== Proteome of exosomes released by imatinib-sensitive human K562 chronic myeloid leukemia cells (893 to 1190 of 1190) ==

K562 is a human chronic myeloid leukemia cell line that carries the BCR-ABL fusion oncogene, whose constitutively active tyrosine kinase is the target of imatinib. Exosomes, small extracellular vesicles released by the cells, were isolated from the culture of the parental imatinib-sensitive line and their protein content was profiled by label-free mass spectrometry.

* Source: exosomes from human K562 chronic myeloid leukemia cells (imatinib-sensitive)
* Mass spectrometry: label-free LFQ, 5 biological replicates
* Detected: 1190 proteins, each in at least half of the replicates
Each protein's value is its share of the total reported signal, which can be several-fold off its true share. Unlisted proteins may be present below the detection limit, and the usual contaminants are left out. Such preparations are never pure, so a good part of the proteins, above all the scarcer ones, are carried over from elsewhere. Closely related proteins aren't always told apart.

893. STX8  55 ppm, seen in 4 of 5, usual location: membrane
894. ACOT7  55 ppm, seen in 4 of 5, usual location: cytoplasm and cytosol
895. LARP1  55 ppm, usual location: cytoplasm and cytoplasmic granule
896. NCSTN  55 ppm, seen in 4 of 5, usual location: membrane and cytoplasmic vesicle membrane
897. CARM1  54 ppm, usual location: nucleus and cytoplasm
898. RPA1  54 ppm, seen in 4 of 5, usual location: nucleus and pml body
899. PAFAH1B3  53 ppm, seen in 4 of 5, usual location: cytoplasm
900. GMPR  53 ppm, seen in 4 of 5
901. HADHA  53 ppm, seen in 4 of 5, usual location: mitochondrion
902. PDE5A  53 ppm, seen in 3 of 5
903. NACA  53 ppm, seen in 3 of 5, usual location: cytoplasm and nucleus
904. PNMA5  52 ppm, seen in 3 of 5, usual location: nucleus
905. U2AF1  52 ppm, seen in 3 of 5, usual location: nucleus
906. SRRT  52 ppm, usual location: nucleus and nucleoplasm
907. LMNA  52 ppm, seen in 3 of 5, usual location: nucleus and nucleoplasm
908. CTPS1  52 ppm, seen in 4 of 5, usual location: cytoplasm and cytosol
909. EXOC3L2  51 ppm, seen in 4 of 5
910. NPC1  51 ppm, seen in 4 of 5, usual location: late endosome membrane and lysosome
911. CAPNS1  51 ppm, seen in 4 of 5, usual location: cytoplasm and cell membrane
912. RPN1  51 ppm, usual location: endoplasmic reticulum and melanosome
913. C2orf88  51 ppm, seen in 4 of 5, usual location: cell membrane
914. SMC4  50 ppm, seen in 4 of 5, usual location: nucleus and cytoplasm
915. HERC1  50 ppm, usual location: membrane and cytoplasm
916. EXOC8  50 ppm, seen in 4 of 5, usual location: cytoplasm and perinuclear region
917. DOCK11  50 ppm, seen in 4 of 5
918. TOP2B  50 ppm, seen in 4 of 5, usual location: nucleus and nucleolus
919. TAX1BP1  50 ppm, seen in 4 of 5, usual location: cytoplasm and mitochondrion
920. PELP1  50 ppm, usual location: nucleus and nucleolus
921. IPO4  49 ppm, seen in 4 of 5, usual location: cytoplasm and nucleus
922. SCARB2  49 ppm, seen in 3 of 5, usual location: lysosome
923. HK1  49 ppm, seen in 3 of 5, usual location: mitochondrion and cytoplasm
924. THOC5  49 ppm, seen in 3 of 5, usual location: nucleus and cytoplasm
925. EEF1E1  49 ppm, seen in 3 of 5, usual location: cytoplasm and cytosol
926. DCTN2  49 ppm, seen in 4 of 5, usual location: cytoplasm and cytoskeleton
927. DDX27  49 ppm, seen in 4 of 5, usual location: nucleus and nucleolus
928. MPO  49 ppm, seen in 3 of 5, usual location: lysosome
929. NBEAL2  49 ppm, seen in 3 of 5, usual location: endoplasmic reticulum
930. RNPEP  49 ppm, seen in 4 of 5, usual location: secreted
931. IPO7  49 ppm, seen in 4 of 5, usual location: cytoplasm and nucleus
932. C1QBP  48 ppm, usual location: mitochondrion and nucleus
933. AMPD2  48 ppm
934. CLEC3B  48 ppm, seen in 4 of 5, usual location: secreted
935. DDB1  48 ppm, seen in 4 of 5, usual location: cytoplasm and nucleus
936. SF3A3  47 ppm, seen in 4 of 5, usual location: nucleus
937. TGFBI  47 ppm, usual location: secreted and extracellular space
938. SLC39A14  47 ppm, seen in 4 of 5, usual location: cell membrane and apical cell membrane
939. RAD23B  47 ppm, seen in 3 of 5, usual location: nucleus and cytoplasm
940. LGALSL  47 ppm, seen in 3 of 5
941. TOLLIP  47 ppm, seen in 4 of 5, usual location: cytoplasm and endosome
942. EXOC4  47 ppm, usual location: midbody and midbody ring
943. RBMX/RBMXL1  47 ppm, usual location: nucleus
944. EIF1AX/EIF1AY  47 ppm, seen in 3 of 5, usual location: cytoplasm
945. CCAR2  47 ppm, seen in 3 of 5, usual location: nucleus and cytoplasm
946. MITD1  47 ppm, seen in 3 of 5, usual location: late endosome membrane and midbody
947. BAG6  46 ppm, seen in 4 of 5, usual location: cytoplasm and cytosol
948. TMEM106B  46 ppm, seen in 4 of 5, usual location: late endosome membrane and lysosome
949. ROR2  46 ppm, seen in 4 of 5, usual location: cell membrane
950. HNRNPUL2  46 ppm, seen in 4 of 5, usual location: nucleus
951. ZZEF1  46 ppm, seen in 3 of 5
952. ERP29  45 ppm, seen in 3 of 5, usual location: endoplasmic reticulum and melanosome
953. P4HA1  45 ppm, seen in 3 of 5, usual location: endoplasmic reticulum
954. TOM1  45 ppm, seen in 4 of 5, usual location: cytoplasm and endosome membrane
955. EIF4A2  45 ppm, seen in 3 of 5
956. FLVCR1  45 ppm, seen in 3 of 5, usual location: cell membrane and mitochondrion
957. WDR18  44 ppm, seen in 3 of 5, usual location: nucleus and nucleolus
958. SCAMP1  44 ppm, seen in 3 of 5, usual location: Golgi and recycling endosome membrane
959. CBR1  44 ppm, seen in 4 of 5, usual location: cytoplasm
960. CAPN1  44 ppm, seen in 3 of 5, usual location: cytoplasm and cell membrane
961. DCXR  44 ppm, seen in 3 of 5, usual location: membrane
962. HNRNPDL  44 ppm, seen in 4 of 5, usual location: nucleus and cytoplasm
963. MAT1A  43 ppm, seen in 4 of 5
964. PTPN11  43 ppm, seen in 3 of 5, usual location: cytoplasm and nucleus
965. VPS4B  43 ppm, seen in 3 of 5, usual location: late endosome membrane
966. CMPK1  43 ppm, usual location: nucleus and cytoplasm
967. RPLP1  42 ppm, seen in 4 of 5
968. ANXA4  42 ppm, usual location: zymogen granule membrane
969. PRPSAP1  42 ppm, seen in 4 of 5
970. SORT1  42 ppm, seen in 4 of 5, usual location: Golgi and endosome membrane
971. CTNND1  42 ppm, seen in 3 of 5, usual location: cell junction and adherens junction
972. PRPF4  41 ppm, seen in 4 of 5, usual location: nucleus
973. SF3A1  41 ppm, seen in 3 of 5, usual location: nucleus
974. CD58  41 ppm, seen in 3 of 5, usual location: cell membrane
975. MTPN  41 ppm, seen in 3 of 5, usual location: cytoplasm and nucleus
976. GOT1  41 ppm, seen in 3 of 5, usual location: cytoplasm
977. LUC7L3  41 ppm, seen in 3 of 5, usual location: nucleus
978. HMGB2  40 ppm, seen in 3 of 5, usual location: nucleus and chromosome
979. RASA3  40 ppm, seen in 3 of 5, usual location: cell membrane
980. NCKAP1  40 ppm, seen in 3 of 5, usual location: cell membrane and cell projection
981. TBCB  40 ppm, seen in 4 of 5, usual location: cytoplasm and cytoskeleton
982. EXOC7  40 ppm, seen in 3 of 5, usual location: cytoplasm and cytosol
983. TUBB4A  39 ppm, usual location: cytoplasm and cytoskeleton
984. GLIPR2  39 ppm, seen in 3 of 5, usual location: Golgi
985. ANOS1  39 ppm, seen in 3 of 5, usual location: cell membrane and secreted
986. ELOC  39 ppm, seen in 3 of 5, usual location: nucleus
987. EIF4E  39 ppm, seen in 3 of 5, usual location: cytoplasm and p-body
988. ABCB6  39 ppm, usual location: cell membrane and mitochondrion
989. NSFL1C  39 ppm, seen in 3 of 5, usual location: nucleus and Golgi
990. PCK2  39 ppm, seen in 3 of 5, usual location: mitochondrion
991. TXNDC17  39 ppm, seen in 4 of 5, usual location: cytoplasm
992. OXSR1  38 ppm, usual location: cytoplasm
993. PHB2  38 ppm, usual location: mitochondrion and cytoplasm
994. LANCL1  38 ppm, seen in 3 of 5, usual location: cytoplasm and cell membrane
995. CPOX  38 ppm, seen in 3 of 5, usual location: mitochondrion
996. POLR3A  38 ppm, seen in 3 of 5, usual location: nucleus and cytoplasm
997. ITGAV  38 ppm, seen in 4 of 5, usual location: cell membrane and cell junction
998. TIMP1  37 ppm, seen in 3 of 5, usual location: secreted
999. SNRPA1  37 ppm, seen in 3 of 5, usual location: nucleus
1000. CIB1  37 ppm, usual location: membrane and cell membrane
1001. RHEB  37 ppm, seen in 3 of 5, usual location: endomembrane system and lysosome
1002. AP3D1  37 ppm, usual location: cytoplasm and Golgi
1003. BZW1  37 ppm, seen in 3 of 5
1004. NSUN2  36 ppm, seen in 3 of 5, usual location: nucleus and nucleolus
1005. CSNK1G1  36 ppm, seen in 3 of 5, usual location: cytoplasm
1006. GNG11  36 ppm, seen in 3 of 5, usual location: cell membrane
1007. RANBP9  36 ppm, seen in 3 of 5, usual location: cytoplasm and nucleus
1008. TRMT2A  36 ppm, seen in 4 of 5, usual location: cytoplasm and cytosol
1009. SBDS  36 ppm, seen in 3 of 5, usual location: cytoplasm and nucleus
1010. SH3GL1  36 ppm, usual location: cytoplasm and early endosome membrane
1011. JCHAIN  35 ppm, seen in 4 of 5, usual location: secreted
1012. ANP32E  35 ppm, seen in 3 of 5, usual location: cytoplasm and nucleus
1013. PGLS  35 ppm, usual location: cytoplasm
1014. TIMM50  35 ppm, seen in 4 of 5, usual location: mitochondrion and nucleus
1015. GNA11  35 ppm, seen in 4 of 5, usual location: cell membrane and cytoplasm
1016. LRRC57  35 ppm, usual location: membrane
1017. AKR7A2  35 ppm, usual location: mitochondrion and Golgi
1018. DNAJC7  35 ppm, seen in 3 of 5, usual location: cytoplasm and nucleus
1019. TP53RK  35 ppm, seen in 3 of 5, usual location: cytoplasm and nucleus
1020. SNX6  35 ppm, seen in 3 of 5, usual location: early endosome and early endosome membrane
1021. AIFM1  35 ppm, seen in 4 of 5, usual location: mitochondrion and cytoplasm
1022. XPOT  34 ppm, seen in 4 of 5, usual location: nucleus and cytoplasm
1023. PSMB2  34 ppm, seen in 3 of 5, usual location: cytoplasm and nucleus
1024. RRAS  34 ppm, seen in 3 of 5, usual location: cell membrane
1025. VDAC1  34 ppm, usual location: mitochondrion and cell membrane
1026. ISOC1  34 ppm, seen in 3 of 5
1027. GRHPR  34 ppm, seen in 3 of 5
1028. NFASC  34 ppm, seen in 4 of 5, usual location: cell membrane and cell junction
1029. TNFSF9  34 ppm, seen in 3 of 5, usual location: membrane
1030. EXOC2  34 ppm, seen in 3 of 5, usual location: midbody and midbody ring
1031. MOB1B/MOB1A  33 ppm, seen in 4 of 5, usual location: cytoplasm and nucleus
1032. NDRG3  33 ppm, seen in 3 of 5
1033. PREP  33 ppm, seen in 3 of 5, usual location: cytoplasm
1034. CYRIB  33 ppm, usual location: membrane and mitochondrion
1035. STAT1  33 ppm, seen in 3 of 5, usual location: cytoplasm and nucleus
1036. CCDC50  33 ppm, seen in 3 of 5, usual location: cytoplasm
1037. MTOR  33 ppm, seen in 4 of 5, usual location: lysosome and endoplasmic reticulum
1038. NPTN  33 ppm, seen in 3 of 5, usual location: cell membrane and postsynaptic density
1039. RBM14  33 ppm, seen in 3 of 5, usual location: nucleus and nucleolus
1040. PLCG2  33 ppm, seen in 4 of 5, usual location: membrane raft
1041. FAM234A  33 ppm, seen in 3 of 5, usual location: membrane
1042. CHD4  33 ppm, seen in 3 of 5, usual location: nucleus and cytoplasm
1043. DDX19A/DDX19B  33 ppm, seen in 3 of 5, usual location: cytoplasm and nucleus
1044. AKR1A1  32 ppm, seen in 3 of 5, usual location: cytoplasm and cytosol
1045. PSMD8  32 ppm, seen in 3 of 5
1046. PFDN2  32 ppm, seen in 3 of 5, usual location: nucleus and cytoplasm
1047. AP3B1  32 ppm, seen in 3 of 5, usual location: cytoplasmic vesicle and clathrin-coated vesicle membrane
1048. RPS6KA3  32 ppm, seen in 4 of 5, usual location: nucleus and cytoplasm
1049. SCFD1  32 ppm, seen in 3 of 5, usual location: cytoplasm and endoplasmic reticulum
1050. ERBIN  31 ppm, seen in 3 of 5, usual location: cell junction and hemidesmosome
1051. PTPRF  31 ppm, seen in 3 of 5, usual location: membrane
1052. PURA  31 ppm, seen in 3 of 5, usual location: nucleus
1053. AKR1B1  31 ppm, seen in 3 of 5, usual location: cytoplasm
1054. INSR  31 ppm, seen in 3 of 5, usual location: cell membrane and late endosome
1055. PTPN12  31 ppm, seen in 3 of 5, usual location: cytoplasm and cell junction
1056. TRAP1  31 ppm, seen in 3 of 5, usual location: mitochondrion
1057. RAB21  30 ppm, seen in 3 of 5, usual location: endoplasmic reticulum and Golgi
1058. CORO7  30 ppm, seen in 4 of 5, usual location: Golgi and cytoplasmic vesicle
1059. MAK16  30 ppm, seen in 4 of 5, usual location: nucleus and nucleolus
1060. SYTL4  30 ppm, seen in 3 of 5, usual location: membrane and cell membrane
1061. OGN  30 ppm, seen in 3 of 5, usual location: secreted and extracellular space
1062. DUT  30 ppm, seen in 3 of 5, usual location: nucleus and mitochondrion
1063. CPSF1  29 ppm, seen in 3 of 5, usual location: nucleus and nucleoplasm
1064. ISYNA1  29 ppm, seen in 4 of 5, usual location: cytoplasm
1065. GTPBP4  29 ppm, seen in 3 of 5, usual location: nucleus and nucleolus
1066. HS3ST3B1/HS3ST3A1/HS3ST6  29 ppm, usual location: Golgi
1067. BRIX1  29 ppm, seen in 3 of 5, usual location: nucleus and nucleolus
1068. ELOB  29 ppm, seen in 3 of 5, usual location: nucleus
1069. HDLBP  28 ppm, seen in 4 of 5, usual location: cytoplasm and nucleus
1070. FRYL  28 ppm, seen in 3 of 5
1071. AP1B1  28 ppm, seen in 3 of 5, usual location: Golgi and cytoplasmic vesicle
1072. SUPT5H  28 ppm, seen in 3 of 5, usual location: nucleus
1073. HMBS  28 ppm, seen in 3 of 5, usual location: cytoplasm and cytosol
1074. EIF3G  28 ppm, seen in 3 of 5, usual location: cytoplasm and nucleus
1075. ITCH  28 ppm, seen in 3 of 5, usual location: cell membrane and cytoplasm
1076. GLG1  28 ppm, seen in 3 of 5, usual location: Golgi and cytoplasm
1077. SLC20A2  28 ppm, seen in 3 of 5, usual location: cell membrane and apical cell membrane
1078. CPNE8  28 ppm, seen in 4 of 5
1079. CYCS  27 ppm, usual location: mitochondrion
1080. IMMT  27 ppm, seen in 3 of 5, usual location: mitochondrion
1081. DIAPH1  27 ppm, seen in 3 of 5, usual location: cell membrane and cell projection
1082. CNOT1  27 ppm, seen in 3 of 5, usual location: cytoplasm and p-body
1083. COPE  27 ppm, seen in 3 of 5, usual location: cytoplasm and Golgi
1084. MAP1B  27 ppm, seen in 3 of 5, usual location: cytoplasm and cytoskeleton
1085. CCNY  27 ppm, seen in 3 of 5, usual location: cell membrane and nucleus
1086. RRAS2  26 ppm, seen in 3 of 5, usual location: cell membrane and Golgi
1087. OIT3  26 ppm, seen in 3 of 5, usual location: nucleus
1088. PITPNB  26 ppm, seen in 3 of 5, usual location: Golgi and endoplasmic reticulum
1089. RSU1  26 ppm, seen in 3 of 5
1090. EFR3A  25 ppm, seen in 3 of 5, usual location: cell membrane and cytoplasm
1091. PSMA2  25 ppm, seen in 3 of 5, usual location: cytoplasm and nucleus
1092. LYAR  25 ppm, seen in 3 of 5, usual location: nucleus and nucleolus
1093. PPP1R7  25 ppm, seen in 3 of 5, usual location: nucleus
1094. NCBP1  25 ppm, seen in 3 of 5, usual location: nucleus and cytoplasm
1095. STAT3  25 ppm, seen in 3 of 5, usual location: cytoplasm and nucleus
1096. PRKCB  25 ppm, seen in 3 of 5, usual location: cytoplasm and nucleus
1097. JAK3  25 ppm, seen in 3 of 5, usual location: endomembrane system and cytoplasm
1098. ACTN1  25 ppm, seen in 3 of 5, usual location: cytoplasm and cytoskeleton
1099. NCOA4  25 ppm, seen in 3 of 5, usual location: cytoplasmic vesicle and autophagosome
1100. HLA-A  24 ppm, seen in 3 of 5, usual location: cell membrane and endoplasmic reticulum
1101. THOC6  24 ppm, seen in 3 of 5, usual location: nucleus
1102. UGDH  24 ppm, seen in 3 of 5
1103. CBX3  24 ppm, seen in 3 of 5, usual location: nucleus
1104. XPO5  24 ppm, seen in 3 of 5, usual location: nucleus and cytoplasm
1105. TNFRSF10B  24 ppm, seen in 3 of 5, usual location: membrane
1106. PRKAG1  24 ppm, seen in 3 of 5
1107. ARHGEF1  24 ppm, seen in 3 of 5, usual location: cytoplasm and membrane
1108. RAB11FIP1  23 ppm, seen in 3 of 5, usual location: recycling endosome and cytoplasmic vesicle
1109. CPD  23 ppm, seen in 3 of 5, usual location: cell membrane
1110. BCLAF1  23 ppm, seen in 3 of 5, usual location: cytoplasm and nucleus
1111. LRPPRC  23 ppm, usual location: mitochondrion and nucleus
1112. ADAMTS3  23 ppm, seen in 3 of 5, usual location: secreted and extracellular space
1113. SF3B6  23 ppm, seen in 3 of 5, usual location: nucleus
1114. DNAJC2  23 ppm, seen in 3 of 5, usual location: nucleus and cytoplasm
1115. AP1G1  23 ppm, seen in 3 of 5, usual location: Golgi and cytoplasmic vesicle
1116. EIF2B4  23 ppm, seen in 3 of 5, usual location: cytoplasm and cytosol
1117. RPN2  23 ppm, seen in 3 of 5, usual location: endoplasmic reticulum
1118. PCM1  23 ppm, seen in 3 of 5, usual location: cytoplasm and cytoskeleton
1119. ETFA  23 ppm, seen in 4 of 5, usual location: mitochondrion
1120. ADSS2  23 ppm, seen in 3 of 5, usual location: cytoplasm and mitochondrion
1121. VRK1  23 ppm, seen in 3 of 5, usual location: nucleus and cytoplasm
1122. GLOD4  22 ppm, seen in 3 of 5, usual location: mitochondrion
1123. PRKCSH  22 ppm, seen in 3 of 5, usual location: endoplasmic reticulum
1124. HECTD3  22 ppm, seen in 4 of 5, usual location: cytoplasm and perinuclear region
1125. CAMK2D/CAMK2A/CAMK2G/…  22 ppm, seen in 3 of 5, usual location: cell membrane and sarcolemma
1126. UMPS  22 ppm, seen in 3 of 5
1127. LRBA  22 ppm, seen in 3 of 5, usual location: cell membrane and endoplasmic reticulum
1128. UCHL5  22 ppm, seen in 4 of 5, usual location: cytoplasm and nucleus
1129. HNRNPF  21 ppm, seen in 4 of 5, usual location: nucleus and nucleoplasm
1130. U2SURP  21 ppm, seen in 3 of 5, usual location: nucleus
1131. DDT/DDTL  21 ppm, seen in 3 of 5, usual location: cytoplasm
1132. CALU  21 ppm, seen in 3 of 5, usual location: endoplasmic reticulum and Golgi
1133. HBQ1  21 ppm, seen in 3 of 5
1134. LSM2  21 ppm, seen in 4 of 5, usual location: nucleus
1135. FYN  21 ppm, seen in 4 of 5, usual location: cytoplasm and nucleus
1136. NUDT21  21 ppm, seen in 3 of 5, usual location: nucleus and cytoplasm
1137. EDF1  21 ppm, seen in 3 of 5, usual location: cytoplasm and nucleus
1138. VTI1B  21 ppm, seen in 3 of 5, usual location: early endosome membrane and late endosome membrane
1139. FH  21 ppm, seen in 3 of 5, usual location: mitochondrion and cytoplasm
1140. DLD  21 ppm, seen in 3 of 5, usual location: mitochondrion and nucleus
1141. NME1  21 ppm, seen in 3 of 5, usual location: cytoplasm and nucleus
1142. ABCF2  20 ppm, seen in 3 of 5
1143. DAG1  20 ppm, seen in 3 of 5, usual location: secreted and extracellular space
1144. CLASP1  20 ppm, seen in 3 of 5, usual location: cytoplasm and cytoskeleton
1145. TM9SF4  20 ppm, seen in 3 of 5, usual location: membrane and Golgi
1146. WDR46  20 ppm, seen in 3 of 5, usual location: nucleus and nucleolus
1147. RANBP2  20 ppm, seen in 3 of 5, usual location: nucleus and nuclear pore complex
1148. SH3BGRL  20 ppm, seen in 3 of 5, usual location: cytoplasm and cytosol
1149. GOLGA7  19 ppm, seen in 3 of 5, usual location: Golgi
1150. MYO18A  19 ppm, seen in 3 of 5, usual location: Golgi and cytoplasm
1151. CAPZA2  19 ppm, seen in 3 of 5
1152. SMAP2  19 ppm, seen in 3 of 5, usual location: cytoplasm
1153. MYO1D  19 ppm, seen in 4 of 5, usual location: cytoplasm and perikaryon
1154. TOR1B  18 ppm, seen in 3 of 5, usual location: endoplasmic reticulum and nucleus
1155. DDX23  18 ppm, seen in 3 of 5, usual location: nucleus and chromosome
1156. LBR  18 ppm, seen in 3 of 5, usual location: nucleus and endoplasmic reticulum
1157. LASP1  18 ppm, seen in 3 of 5, usual location: cytoplasm and cell cortex
1158. ARRDC1  18 ppm, seen in 3 of 5, usual location: cell membrane
1159. EPHB4  17 ppm, seen in 3 of 5, usual location: cell membrane
1160. ACSS2  17 ppm, seen in 3 of 5, usual location: cytoplasm and cytosol
1161. PABPC4  17 ppm, seen in 3 of 5, usual location: cytoplasm
1162. ATP1B2  17 ppm, seen in 3 of 5, usual location: cell membrane
1163. SRSF9  17 ppm, seen in 3 of 5, usual location: nucleus
1164. HNRNPAB  17 ppm, seen in 3 of 5, usual location: nucleus and cytoplasm
1165. LMNB1  16 ppm, seen in 4 of 5, usual location: nucleus
1166. COPG2  16 ppm, seen in 3 of 5, usual location: cytoplasm and cytosol
1167. SMAD1/SMAD5  16 ppm, seen in 4 of 5, usual location: cytoplasm and nucleus
1168. HSPA13  16 ppm, seen in 3 of 5, usual location: microsome and endoplasmic reticulum
1169. NUMA1  16 ppm, seen in 3 of 5, usual location: nucleus and nucleoplasm
1170. BCAT1  16 ppm, seen in 3 of 5, usual location: cytoplasm
1171. HNRNPH3  15 ppm, seen in 3 of 5, usual location: nucleus
1172. ATP6V1C1  15 ppm, seen in 3 of 5, usual location: cytoplasmic vesicle and secretory vesicle
1173. DDX47  15 ppm, seen in 3 of 5, usual location: nucleus and nucleolus
1174. ATG3  15 ppm, seen in 3 of 5, usual location: cytoplasm
1175. TXNDC5  15 ppm, seen in 3 of 5, usual location: endoplasmic reticulum
1176. RAP2B  14 ppm, seen in 3 of 5, usual location: recycling endosome membrane
1177. FBLN2  14 ppm, seen in 3 of 5, usual location: secreted and extracellular space
1178. MTA1  14 ppm, seen in 3 of 5, usual location: nucleus and cytoplasm
1179. DLG1  13 ppm, seen in 3 of 5, usual location: cell membrane and basolateral cell membrane
1180. VPS37B  13 ppm, seen in 3 of 5, usual location: late endosome membrane
1181. CDK5  13 ppm, seen in 3 of 5, usual location: cytoplasm and nucleus
1182. PHKA2  13 ppm, seen in 3 of 5, usual location: cell membrane
1183. RPS15  13 ppm, seen in 3 of 5, usual location: cytoplasm
1184. ATP1B1  13 ppm, seen in 3 of 5, usual location: cell membrane and apical cell membrane
1185. UGP2  12 ppm, seen in 3 of 5, usual location: cytoplasm
1186. EIF2B3  12 ppm, seen in 3 of 5, usual location: cytoplasm and cytosol
1187. ARHGAP17  12 ppm, seen in 3 of 5, usual location: membrane and cytoplasm
1188. RAB23  11 ppm, seen in 3 of 5, usual location: cell membrane and cytoplasm
1189. RASA1  10 ppm, seen in 3 of 5, usual location: cytoplasm
1190. TATDN1  9.3 ppm, seen in 3 of 5, usual location: nucleus